Title: Clostridioides difficile thrC (Threonine synthase) [Q185Q9]

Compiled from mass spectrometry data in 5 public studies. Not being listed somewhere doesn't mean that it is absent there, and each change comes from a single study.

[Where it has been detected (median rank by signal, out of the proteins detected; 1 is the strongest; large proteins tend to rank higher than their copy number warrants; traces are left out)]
- spores	#48 of 1100 (1 study)
- cultured cells (Clostridioides difficile with Agathobacter rectalis)	#360 of 1700 (1 study)
- cultured cells	#500 of 1600 (3 studies, 470 to 640)

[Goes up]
- Clostridioides difficile 630 grown anaerobically in mGAM medium; co-culture with Agathobacter rectalis vs mono-culture: 1.9× (n=4)

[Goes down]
- spores of Clostridioides difficile 630 vs vegetative cells of Clostridioides difficile 630 grown in culture; spores vs vegetative cells: 3.1× (n=3)